CELE_T04A11.2 (Phenazine biosynthesis-like domain-containing protein), Caenorhabditis elegans [G5ECB5]

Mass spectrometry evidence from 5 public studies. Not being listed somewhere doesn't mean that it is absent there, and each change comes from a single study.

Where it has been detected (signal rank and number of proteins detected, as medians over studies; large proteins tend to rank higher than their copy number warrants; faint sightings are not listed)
* whole organism [#2800 of 5300 (1 study)]
* dauer larva [#2100 of 3100 (1 study)]
* whole body [#2900 of 5100 (2 studies, 2400 to 3400)]
* whole animal [#4000 of 6000 (1 study)]

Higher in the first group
* tif-1A RNAi vs control RNAi at adult day 12 [whole adult Caenorhabditis elegans worms fed E. coli HT115]: 2.4-fold (n=5)

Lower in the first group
* adult day 12 vs adult day 2, both control RNAi [whole adult Caenorhabditis elegans worms fed E. coli HT115]: 3.1-fold (n=5)